GOS12 Golgi SNAP receptor complex member 1-2 in Arabidopsis thaliana [O22151]

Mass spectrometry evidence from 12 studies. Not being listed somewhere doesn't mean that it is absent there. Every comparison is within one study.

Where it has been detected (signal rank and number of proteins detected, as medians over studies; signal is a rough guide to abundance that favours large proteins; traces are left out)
  cell suspension culture  rank 1200 of 4800 (1 study)
  cultured cells  rank 950 of 2800 (1 study)
  whole plant  rank 2700 of 7700 (2 studies, 2600 to 2800)
  leaf epidermis (Arabidopsis thaliana with Fusarium graminearum)  rank 1900 of 3600 (1 study)
  seedling  rank 2500 of 6100 (3 studies, 1900 to 4200)
  seed  rank 3400 of 7800 (1 study)
  leaf epidermis  rank 2500 of 3700 (1 study)
  root  rank 4300 of 7800 (2 studies, 3400 to 5100)

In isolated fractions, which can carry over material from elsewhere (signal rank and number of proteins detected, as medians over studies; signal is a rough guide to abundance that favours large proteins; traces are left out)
  seed, polysomes  rank 1400 of 5300 (1 study)
  seed, monosomes  rank 1900 of 6300 (1 study)

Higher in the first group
  Arabidopsis thaliana Col-0 plants; nitrogen starvation vs control with nitrogen: 8.8-fold (n=4)
  Arabidopsis thaliana plants; carbon starvation vs control with carbon, in atg8 nine-gene mutant: 2.2-fold (n=4)
  Arabidopsis thaliana plants; nitrogen starvation vs control with nitrogen, in atg8 nine-gene mutant: 5.3-fold (n=4)

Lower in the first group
  seeds of Arabidopsis thaliana accession Col-0; imbibed (48 h) vs after-ripened seeds, monosomal fraction: 7-fold (n=3)
  seeds of Arabidopsis thaliana accession Cvi-0; imbibed (48 h) vs after-ripened seeds, monosomal fraction: 5.9-fold (n=3)